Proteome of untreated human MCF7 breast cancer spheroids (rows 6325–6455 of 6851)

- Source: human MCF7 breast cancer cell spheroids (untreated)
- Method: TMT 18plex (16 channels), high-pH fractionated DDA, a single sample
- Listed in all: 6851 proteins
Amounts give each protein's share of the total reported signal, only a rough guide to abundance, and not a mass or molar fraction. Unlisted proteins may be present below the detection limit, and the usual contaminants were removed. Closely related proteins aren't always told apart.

{"rank": 6325, "gene": "NCOA7", "protein_id": "Q8NI08", "protein_name": "Nuclear receptor coactivator 7", "amount (ppm)": 2.3}
{"rank": 6326, "gene": "FAM111B", "protein_id": "Q6SJ93", "protein_name": "Serine protease FAM111B", "amount (ppm)": 2.3}
{"rank": 6327, "gene": "CEP128", "protein_id": "Q6ZU80", "protein_name": "Centrosomal protein of 128 kDa", "amount (ppm)": 2.3}
{"rank": 6328, "gene": "TNRC6C", "protein_id": "Q9HCJ0", "protein_name": "Trinucleotide repeat-containing gene 6C protein", "amount (ppm)": 2.3}
{"rank": 6329, "gene": "WDR19", "protein_id": "Q8NEZ3", "protein_name": "WD repeat-containing protein 19", "amount (ppm)": 2.3}
{"rank": 6330, "gene": "SLC12A6", "protein_id": "Q9UHW9", "protein_name": "Solute carrier family 12 member 6", "amount (ppm)": 2.2}
{"rank": 6331, "gene": "ANKRD44", "protein_id": "Q8N8A2", "protein_name": "Serine/threonine-protein phosphatase 6 regulatory ankyrin repeat subunit B", "amount (ppm)": 2.2}
{"rank": 6332, "gene": "RAB7B", "protein_id": "Q96AH8", "protein_name": "Ras-related protein Rab-7b", "amount (ppm)": 2.2}
{"rank": 6333, "gene": "TMEM177", "protein_id": "Q53S58", "protein_name": "Transmembrane protein 177", "amount (ppm)": 2.2}
{"rank": 6334, "gene": "VASN", "protein_id": "Q6EMK4", "protein_name": "Vasorin", "amount (ppm)": 2.2}
{"rank": 6335, "gene": "ISG20", "protein_id": "Q96AZ6", "protein_name": "Interferon-stimulated gene 20 kDa protein", "amount (ppm)": 2.2}
{"rank": 6336, "gene": "ZNF16", "protein_id": "P17020", "protein_name": "Zinc finger protein 16", "amount (ppm)": 2.2}
{"rank": 6337, "gene": "GLUD2", "protein_id": "P49448", "protein_name": "Glutamate dehydrogenase 2, mitochondrial", "amount (ppm)": 2.2}
{"rank": 6338, "gene": "PRKCE", "protein_id": "Q02156", "protein_name": "Protein kinase C epsilon type", "amount (ppm)": 2.2}
{"rank": 6339, "gene": "POC1B", "protein_id": "Q8TC44", "protein_name": "POC1 centriolar protein homolog B", "amount (ppm)": 2.2}
{"rank": 6340, "gene": "SPTB", "protein_id": "P11277", "protein_name": "Spectrin beta chain, erythrocytic", "amount (ppm)": 2.2}
{"rank": 6341, "gene": "CMPK2", "protein_id": "Q5EBM0", "protein_name": "UMP-CMP kinase 2, mitochondrial", "amount (ppm)": 2.2}
{"rank": 6342, "gene": "SLIT3", "protein_id": "O75094", "protein_name": "Slit homolog 3 protein", "amount (ppm)": 2.2}
{"rank": 6343, "gene": "MX2", "protein_id": "P20592", "protein_name": "Interferon-induced GTP-binding protein Mx2", "amount (ppm)": 2.2}
{"rank": 6344, "gene": "B4GALNT1", "protein_id": "Q00973", "protein_name": "Beta-1,4 N-acetylgalactosaminyltransferase 1", "amount (ppm)": 2.2}
{"rank": 6345, "gene": "PUS10", "protein_id": "Q3MIT2", "protein_name": "tRNA pseudouridine synthase Pus10", "amount (ppm)": 2.2}
{"rank": 6346, "gene": "FSAF1", "protein_id": "Q8NDD1", "protein_name": "40S small subunit processome assembly factor 1", "amount (ppm)": 2.2}
{"rank": 6347, "gene": "AK9", "protein_id": "Q5TCS8", "protein_name": "Adenylate kinase 9", "amount (ppm)": 2.2}
{"rank": 6348, "gene": "TBC1D7", "protein_id": "Q9P0N9", "protein_name": "TBC1 domain family member 7", "amount (ppm)": 2.2}
{"rank": 6349, "gene": "ALDH1L2", "protein_id": "Q3SY69", "protein_name": "Mitochondrial 10-formyltetrahydrofolate dehydrogenase", "amount (ppm)": 2.2}
{"rank": 6350, "gene": "SP110", "protein_id": "Q9HB58", "protein_name": "Sp110 nuclear body protein", "amount (ppm)": 2.2}
{"rank": 6351, "gene": "RC3H1", "protein_id": "Q5TC82", "protein_name": "Roquin-1", "amount (ppm)": 2.1}
{"rank": 6352, "gene": "AMOTL1", "protein_id": "Q8IY63", "protein_name": "Angiomotin-like protein 1", "amount (ppm)": 2.1}
{"rank": 6353, "gene": "GINM1", "protein_id": "Q9NU53", "protein_name": "Glycoprotein integral membrane protein 1", "amount (ppm)": 2.1}
{"rank": 6354, "gene": "WWC1", "protein_id": "Q8IX03", "protein_name": "Protein KIBRA", "amount (ppm)": 2.1}
{"rank": 6355, "gene": "TMEM134", "protein_id": "Q9H6X4", "protein_name": "Transmembrane protein 134", "amount (ppm)": 2.1}
{"rank": 6356, "gene": "CACFD1", "protein_id": "Q9UGQ2", "protein_name": "Calcium channel flower homolog", "amount (ppm)": 2.1}
{"rank": 6357, "gene": "RIT1", "protein_id": "Q92963", "protein_name": "GTP-binding protein Rit1", "amount (ppm)": 2.1}
{"rank": 6358, "gene": "ANP32CP", "protein_id": "O43423", "protein_name": "Putative uncharacterized protein ANP32CP", "amount (ppm)": 2.1}
{"rank": 6359, "gene": "IPPK", "protein_id": "Q9H8X2", "protein_name": "Inositol-pentakisphosphate 2-kinase", "amount (ppm)": 2.1}
{"rank": 6360, "gene": "TRIM41", "protein_id": "Q8WV44", "protein_name": "E3 ubiquitin-protein ligase TRIM41", "amount (ppm)": 2.1}
{"rank": 6361, "gene": "CDKN3", "protein_id": "Q16667", "protein_name": "Cyclin-dependent kinase inhibitor 3", "amount (ppm)": 2.1}
{"rank": 6362, "gene": "UBE2D4", "protein_id": "Q9Y2X8", "protein_name": "Ubiquitin-conjugating enzyme E2 D4", "amount (ppm)": 2.1}
{"rank": 6363, "gene": "SREK1IP1", "protein_id": "Q8N9Q2", "protein_name": "Protein SREK1IP1", "amount (ppm)": 2.1}
{"rank": 6364, "gene": "MPPE1", "protein_id": "Q53F39", "protein_name": "Metallophosphoesterase 1", "amount (ppm)": 2.1}
{"rank": 6365, "gene": "CCDC28A", "protein_id": "Q8IWP9", "protein_name": "Coiled-coil domain-containing protein 28A", "amount (ppm)": 2.1}
{"rank": 6366, "gene": "UBN2", "protein_id": "Q6ZU65", "protein_name": "Ubinuclein-2", "amount (ppm)": 2.1}
{"rank": 6367, "gene": "SLC26A11", "protein_id": "Q86WA9", "protein_name": "Sodium-independent sulfate anion transporter", "amount (ppm)": 2.1}
{"rank": 6368, "gene": "SGK3", "protein_id": "Q96BR1", "protein_name": "Serine/threonine-protein kinase Sgk3", "amount (ppm)": 2.1}
{"rank": 6369, "gene": "GFER", "protein_id": "P55789", "protein_name": "FAD-linked sulfhydryl oxidase ALR", "amount (ppm)": 2.1}
{"rank": 6370, "gene": "TANGO6", "protein_id": "Q9C0B7", "protein_name": "Transport and Golgi organization protein 6 homolog", "amount (ppm)": 2.1}
{"rank": 6371, "gene": "RASSF8", "protein_id": "Q8NHQ8", "protein_name": "Ras association domain-containing protein 8", "amount (ppm)": 2.1}
{"rank": 6372, "gene": "REPS2", "protein_id": "Q8NFH8", "protein_name": "RalBP1-associated Eps domain-containing protein 2", "amount (ppm)": 2.1}
{"rank": 6373, "gene": "NSMAF", "protein_id": "Q92636", "protein_name": "Protein FAN", "amount (ppm)": 2.1}
{"rank": 6374, "gene": "FANCB", "protein_id": "Q8NB91", "protein_name": "Fanconi anemia group B protein", "amount (ppm)": 2.1}
{"rank": 6375, "gene": "ABLIM3", "protein_id": "O94929", "protein_name": "Actin-binding LIM protein 3", "amount (ppm)": 2.1}
{"rank": 6376, "gene": "KCTD9", "protein_id": "Q7L273", "protein_name": "BTB/POZ domain-containing protein KCTD9", "amount (ppm)": 2.1}
{"rank": 6377, "gene": "PIMREG", "protein_id": "Q9BSJ6", "protein_name": "Protein PIMREG", "amount (ppm)": 2.1}
{"rank": 6378, "gene": "MYLK", "protein_id": "Q15746", "protein_name": "Myosin light chain kinase, smooth muscle", "amount (ppm)": 2.1}
{"rank": 6379, "gene": "SDCCAG8", "protein_id": "Q86SQ7", "protein_name": "Serologically defined colon cancer antigen 8", "amount (ppm)": 2.1}
{"rank": 6380, "gene": "BORCS5", "protein_id": "Q969J3", "protein_name": "BLOC-1-related complex subunit 5", "amount (ppm)": 2.1}
{"rank": 6381, "gene": "TNK2", "protein_id": "Q07912", "protein_name": "Activated CDC42 kinase 1", "amount (ppm)": 2.1}
{"rank": 6382, "gene": "UPRT", "protein_id": "Q96BW1", "protein_name": "Uracil phosphoribosyltransferase homolog", "amount (ppm)": 2.1}
{"rank": 6383, "gene": "TUT4", "protein_id": "Q5TAX3", "protein_name": "Terminal uridylyltransferase 4", "amount (ppm)": 2}
{"rank": 6384, "gene": "DHX34", "protein_id": "Q14147", "protein_name": "Probable ATP-dependent RNA helicase DHX34", "amount (ppm)": 2}
{"rank": 6385, "gene": "UBE2E2", "protein_id": "Q96LR5", "protein_name": "Ubiquitin-conjugating enzyme E2 E2", "amount (ppm)": 2}
{"rank": 6386, "gene": "GRAMD2B", "protein_id": "Q96HH9", "protein_name": "GRAM domain-containing protein 2B", "amount (ppm)": 2}
{"rank": 6387, "gene": "RGS12", "protein_id": "O14924", "protein_name": "Regulator of G-protein signaling 12", "amount (ppm)": 2}
{"rank": 6388, "gene": "RAB28", "protein_id": "P51157", "protein_name": "Ras-related protein Rab-28", "amount (ppm)": 2}
{"rank": 6389, "gene": "TSTD2", "protein_id": "Q5T7W7", "protein_name": "Thiosulfate sulfurtransferase/rhodanese-like domain-containing protein 2", "amount (ppm)": 2}
{"rank": 6390, "gene": "NUDT4", "protein_id": "Q9NZJ9", "protein_name": "Diphosphoinositol polyphosphate phosphohydrolase 2", "amount (ppm)": 2}
{"rank": 6391, "gene": "MLXIPL", "protein_id": "Q9NP71", "protein_name": "Carbohydrate-responsive element-binding protein", "amount (ppm)": 2}
{"rank": 6392, "gene": "RGS3", "protein_id": "P49796", "protein_name": "Regulator of G-protein signaling 3", "amount (ppm)": 2}
{"rank": 6393, "gene": "ZC3H12C", "protein_id": "Q9C0D7", "protein_name": "Probable ribonuclease ZC3H12C", "amount (ppm)": 2}
{"rank": 6394, "gene": "KIFAP3", "protein_id": "Q92845", "protein_name": "Kinesin-associated protein 3", "amount (ppm)": 2}
{"rank": 6395, "gene": "ATP11A", "protein_id": "P98196", "protein_name": "Phospholipid-transporting ATPase IH", "amount (ppm)": 2}
{"rank": 6396, "gene": "FBXO33", "protein_id": "Q7Z6M2", "protein_name": "F-box only protein 33", "amount (ppm)": 2}
{"rank": 6397, "gene": "SPATA2", "protein_id": "Q9UM82", "protein_name": "Spermatogenesis-associated protein 2", "amount (ppm)": 2}
{"rank": 6398, "gene": "ALMS1", "protein_id": "Q8TCU4", "protein_name": "Centrosome-associated protein ALMS1", "amount (ppm)": 2}
{"rank": 6399, "gene": "EXOG", "protein_id": "Q9Y2C4", "protein_name": "Nuclease EXOG, mitochondrial", "amount (ppm)": 2}
{"rank": 6400, "gene": "KLHL26", "protein_id": "Q53HC5", "protein_name": "Kelch-like protein 26", "amount (ppm)": 2}
{"rank": 6401, "gene": "CEP89", "protein_id": "Q96ST8", "protein_name": "Centrosomal protein of 89 kDa", "amount (ppm)": 2}
{"rank": 6402, "gene": "FAM110A", "protein_id": "Q9BQ89", "protein_name": "Protein FAM110A", "amount (ppm)": 2}
{"rank": 6403, "gene": "SNAPC1", "protein_id": "Q16533", "protein_name": "snRNA-activating protein complex subunit 1", "amount (ppm)": 2}
{"rank": 6404, "gene": "TNFRSF21", "protein_id": "O75509", "protein_name": "Tumor necrosis factor receptor superfamily member 21", "amount (ppm)": 2}
{"rank": 6405, "gene": "FHL3", "protein_id": "Q13643", "protein_name": "Four and a half LIM domains protein 3", "amount (ppm)": 2}
{"rank": 6406, "gene": "YPEL5", "protein_id": "P62699", "protein_name": "Protein yippee-like 5", "amount (ppm)": 2}
{"rank": 6407, "gene": "AGO3", "protein_id": "Q9H9G7", "protein_name": "Protein argonaute-3", "amount (ppm)": 2}
{"rank": 6408, "gene": "PRR12", "protein_id": "Q9ULL5", "protein_name": "Proline-rich protein 12", "amount (ppm)": 2}
{"rank": 6409, "gene": "CROCC2", "protein_id": "H7BZ55", "protein_name": "Ciliary rootlet coiled-coil protein 2", "amount (ppm)": 2}
{"rank": 6410, "gene": "CDC42EP1", "protein_id": "Q00587", "protein_name": "Cdc42 effector protein 1", "amount (ppm)": 2}
{"rank": 6411, "gene": "DOCK8", "protein_id": "Q8NF50", "protein_name": "Dedicator of cytokinesis protein 8", "amount (ppm)": 1.9}
{"rank": 6412, "gene": "PTK2B", "protein_id": "Q14289", "protein_name": "Protein-tyrosine kinase 2-beta", "amount (ppm)": 1.9}
{"rank": 6413, "gene": "RHOT1", "protein_id": "Q8IXI2", "protein_name": "Mitochondrial Rho GTPase 1", "amount (ppm)": 1.9}
{"rank": 6414, "gene": "PRICKLE3", "protein_id": "O43900", "protein_name": "Prickle planar cell polarity protein 3", "amount (ppm)": 1.9}
{"rank": 6415, "gene": "ANAPC4", "protein_id": "Q9UJX5", "protein_name": "Anaphase-promoting complex subunit 4", "amount (ppm)": 1.9}
{"rank": 6416, "gene": "NDEL1", "protein_id": "Q9GZM8", "protein_name": "Nuclear distribution protein nudE-like 1", "amount (ppm)": 1.9}
{"rank": 6417, "gene": "KNSTRN", "protein_id": "Q9Y448", "protein_name": "Small kinetochore-associated protein", "amount (ppm)": 1.9}
{"rank": 6418, "gene": "MIEF2", "protein_id": "Q96C03", "protein_name": "Mitochondrial dynamics protein MID49", "amount (ppm)": 1.9}
{"rank": 6419, "gene": "ZNF277", "protein_id": "Q9NRM2", "protein_name": "Zinc finger protein 277", "amount (ppm)": 1.9}
{"rank": 6420, "gene": "PTPN13", "protein_id": "Q12923", "protein_name": "Tyrosine-protein phosphatase non-receptor type 13", "amount (ppm)": 1.9}
{"rank": 6421, "gene": "TARBP2", "protein_id": "Q15633", "protein_name": "RISC-loading complex subunit TARBP2", "amount (ppm)": 1.9}
{"rank": 6422, "gene": "DPY30", "protein_id": "Q9C005", "protein_name": "Protein dpy-30 homolog", "amount (ppm)": 1.9}
{"rank": 6423, "gene": "SIPA1L3", "protein_id": "O60292", "protein_name": "Signal-induced proliferation-associated 1-like protein 3", "amount (ppm)": 1.9}
{"rank": 6424, "gene": "PRADC1", "protein_id": "Q9BSG0", "protein_name": "Protease-associated domain-containing protein 1", "amount (ppm)": 1.9}
{"rank": 6425, "gene": "STN1", "protein_id": "Q9H668", "protein_name": "CST complex subunit STN1", "amount (ppm)": 1.9}
{"rank": 6426, "gene": "KLHL7", "protein_id": "Q8IXQ5", "protein_name": "Kelch-like protein 7", "amount (ppm)": 1.9}
{"rank": 6427, "gene": "BLOC1S1", "protein_id": "P78537", "protein_name": "Biogenesis of lysosome-related organelles complex 1 subunit 1", "amount (ppm)": 1.9}
{"rank": 6428, "gene": "DNAJC14", "protein_id": "Q6Y2X3", "protein_name": "DnaJ homolog subfamily C member 14", "amount (ppm)": 1.9}
{"rank": 6429, "gene": "ABCG2", "protein_id": "Q9UNQ0", "protein_name": "Broad substrate specificity ATP-binding cassette transporter ABCG2", "amount (ppm)": 1.9}
{"rank": 6430, "gene": "FREM2", "protein_id": "Q5SZK8", "protein_name": "FRAS1-related extracellular matrix protein 2", "amount (ppm)": 1.9}
{"rank": 6431, "gene": "TEDC1", "protein_id": "Q86SX3", "protein_name": "Tubulin epsilon and delta complex protein 1", "amount (ppm)": 1.9}
{"rank": 6432, "gene": "ESCO2", "protein_id": "Q56NI9", "protein_name": "N-acetyltransferase ESCO2", "amount (ppm)": 1.9}
{"rank": 6433, "gene": "XAGE1A", "protein_id": "Q9HD64", "protein_name": "X antigen family member 1", "amount (ppm)": 1.9}
{"rank": 6434, "gene": "POMGNT2", "protein_id": "Q8NAT1", "protein_name": "Protein O-linked-mannose beta-1,4-N-acetylglucosaminyltransferase 2", "amount (ppm)": 1.9}
{"rank": 6435, "gene": "FAP", "protein_id": "Q12884", "protein_name": "Prolyl endopeptidase FAP", "amount (ppm)": 1.8}
{"rank": 6436, "gene": "ASXL2", "protein_id": "Q76L83", "protein_name": "Putative Polycomb group protein ASXL2", "amount (ppm)": 1.8}
{"rank": 6437, "gene": "LRP11", "protein_id": "Q86VZ4", "protein_name": "Low-density lipoprotein receptor-related protein 11", "amount (ppm)": 1.8}
{"rank": 6438, "gene": "SPATA2L", "protein_id": "Q8IUW3", "protein_name": "Spermatogenesis-associated protein 2-like protein", "amount (ppm)": 1.8}
{"rank": 6439, "gene": "SLC16A2", "protein_id": "P36021", "protein_name": "Monocarboxylate transporter 8", "amount (ppm)": 1.8}
{"rank": 6440, "gene": "MOCOS", "protein_id": "Q96EN8", "protein_name": "Molybdenum cofactor sulfurase", "amount (ppm)": 1.8}
{"rank": 6441, "gene": "TERF1", "protein_id": "P54274", "protein_name": "Telomeric repeat-binding factor 1", "amount (ppm)": 1.8}
{"rank": 6442, "gene": "TCF20", "protein_id": "Q9UGU0", "protein_name": "Transcription factor 20", "amount (ppm)": 1.8}
{"rank": 6443, "gene": "SKA1", "protein_id": "Q96BD8", "protein_name": "SKA complex subunit 1", "amount (ppm)": 1.8}
{"rank": 6444, "gene": "SYT1", "protein_id": "P21579", "protein_name": "Synaptotagmin-1", "amount (ppm)": 1.8}
{"rank": 6445, "gene": "GUCD1", "protein_id": "Q96NT3", "protein_name": "Protein GUCD1", "amount (ppm)": 1.8}
{"rank": 6446, "gene": "MEX3C", "protein_id": "Q5U5Q3", "protein_name": "RNA-binding E3 ubiquitin-protein ligase MEX3C", "amount (ppm)": 1.8}
{"rank": 6447, "gene": "ATF7", "protein_id": "P17544", "protein_name": "Cyclic AMP-dependent transcription factor ATF-7", "amount (ppm)": 1.8}
{"rank": 6448, "gene": "FBXW8", "protein_id": "Q8N3Y1", "protein_name": "F-box/WD repeat-containing protein 8", "amount (ppm)": 1.8}
{"rank": 6449, "gene": "PTGR3", "protein_id": "Q8N4Q0", "protein_name": "Prostaglandin reductase 3", "amount (ppm)": 1.8}
{"rank": 6450, "gene": "STARD13", "protein_id": "Q9Y3M8", "protein_name": "StAR-related lipid transfer protein 13", "amount (ppm)": 1.8}
{"rank": 6451, "gene": "RNF145", "protein_id": "Q96MT1", "protein_name": "RING finger protein 145", "amount (ppm)": 1.8}
{"rank": 6452, "gene": "KLHDC10", "protein_id": "Q6PID8", "protein_name": "Kelch domain-containing protein 10", "amount (ppm)": 1.8}
{"rank": 6453, "gene": "ADAT1", "protein_id": "Q9BUB4", "protein_name": "tRNA-specific adenosine deaminase 1", "amount (ppm)": 1.8}
{"rank": 6454, "gene": "ARHGAP23", "protein_id": "Q9P227", "protein_name": "Rho GTPase-activating protein 23", "amount (ppm)": 1.8}
{"rank": 6455, "gene": "LRRC8D", "protein_id": "Q7L1W4", "protein_name": "Volume-regulated anion channel subunit LRRC8D", "amount (ppm)": 1.8}